# Triticum aestivum LOC123165978 – 60S ribosomal protein L27

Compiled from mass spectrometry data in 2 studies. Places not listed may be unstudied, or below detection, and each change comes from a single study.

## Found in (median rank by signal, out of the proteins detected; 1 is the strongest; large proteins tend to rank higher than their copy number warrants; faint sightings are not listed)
* root; rank 490 of 6100 (1 study)
* leaf; rank 2000 of 4100 (1 study)

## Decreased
* leaves of hydroponically grown wheat seedlings (cultivar Leningradskaya 6) | drought (20% PEG-6000, 8 days) vs control | 1.8× (n=3)